## yggX – Probable Fe(2+)-trafficking protein, Escherichia coli

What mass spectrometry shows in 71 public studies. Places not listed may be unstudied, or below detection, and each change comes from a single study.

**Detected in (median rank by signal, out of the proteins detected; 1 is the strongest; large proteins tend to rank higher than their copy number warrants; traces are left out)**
* cultured cells (Escherichia coli with Escherichia phage hildybeyeler): rank 360 of 2400 (1 study)
* cultured cells (Escherichia coli with Escherichia virus T7): rank 400 of 2700 (1 study)
* biofilm (Proteus mirabilis with Escherichia coli with Enterococcus faecalis): rank 690 of 5700 (1 study)
* biofilm (Proteus mirabilis with Escherichia coli): rank 700 of 5300 (1 study)
* cultured cells: rank 460 of 1700 (63 studies, middle half 320 to 690)
* cultured cells (Escherichia coli with Eggerthella lenta): rank 500 of 1300 (1 study)
* biofilm: rank 630 of 2100 (2 studies, 500 to 760)
* cultured cells (Escherichia coli with Piromyces finnis): rank 800 of 1600 (1 study)
* SNU-C5 cells (Homo sapiens with Escherichia coli): rank 4300 of 9100 (1 study)

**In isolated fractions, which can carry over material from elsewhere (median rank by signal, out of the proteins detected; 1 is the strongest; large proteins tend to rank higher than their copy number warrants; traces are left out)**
* cultured cells, insoluble fraction: rank 150 of 2100 (1 study)
* cultured cells, soluble fraction: rank 180 of 2100 (1 study)
* cultured cells, protein aggregates: rank 560 of 2400 (1 study)

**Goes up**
* editing-deficient IleRS vs wild-type IleRS, both with clpB deletion and valine added [Escherichia coli K-12 cells]: 1.7× (n=4)
* valine added vs no addition, editing-deficient IleRS with clpB deletion [Escherichia coli K-12 cells]: 1.8× (n=4)
* norvaline added vs no addition, editing-deficient IleRS with clpB deletion [Escherichia coli K-12 cells]: 1.6× (n=4)
* valine added vs no addition, editing-deficient IleRS [Escherichia coli K-12 cells]: 1.6× (n=4)
* early stationary phase vs exponential phase [OOPS interphase (protein-RNA adducts) from UV-cross-linked Escherichia coli K-12 DH5α cells grown in M9LB medium]: 1.3× (n=3)
* nitroxoline-resistant mutant M10 vs wild type [Escherichia coli ATCC 25922 grown to early stationary phase in Mueller-Hinton broth]: 1.7× (n=4)
* mnmA deletion vs wild type [Escherichia coli BW25113 cells grown anaerobically in LB with nitrate]: 1.5× (n=3)
* EPEC-0 infection (2 h) vs uninfected [human SNU-C5 colorectal cancer cells]: 5.8× (n=2)
* EPEC-1 infection (2 h) vs uninfected [human SNU-C5 colorectal cancer cells]: 26× (n=2)
* EPEC-2 infection (2 h) vs uninfected [human SNU-C5 colorectal cancer cells]: 22× (n=2)
* EPEC-1 TirAA infection (2 h) vs uninfected [human SNU-C5 colorectal cancer cells]: 32× (n=2)

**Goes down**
* ryhB deletion vs wild type, anaerobic growth [uropathogenic Escherichia coli CFT073 cells grown in MOPS glucose minimal medium]: 5.1× (n=3)
* fur ryhB double deletion vs wild type, anaerobic growth [uropathogenic Escherichia coli CFT073 cells grown in MOPS glucose minimal medium]: 6.2× (n=3)
* aerobic vs anaerobic growth, wild type [Escherichia coli K-12 MG1655 cells grown in MOPS glucose minimal medium]: 2.6× (n=3)
* 5x rnpA49 amplification vs rnpA49 parent, both at 40 C [Escherichia coli K-12 MG1655 cultures]: 1.4× (n=2)
* evolved K4Me2 vs K4e parental strain, during mevalonate production [engineered formatotrophic Escherichia coli K4 strains carrying the mevalonate pathway plasmid]: 1.5× (n=4)

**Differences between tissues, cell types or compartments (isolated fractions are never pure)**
* Tris/Triton X-100-soluble fraction vs Tris-soluble fraction [Escherichia coli K-12 MG1655 cells grown in LB to early stationary phase]: quantified only in Tris-soluble (n=3)
* outer membrane vesicles vs parent whole bacteria [Escherichia coli cultured cells]: 6.6× lower (n=3)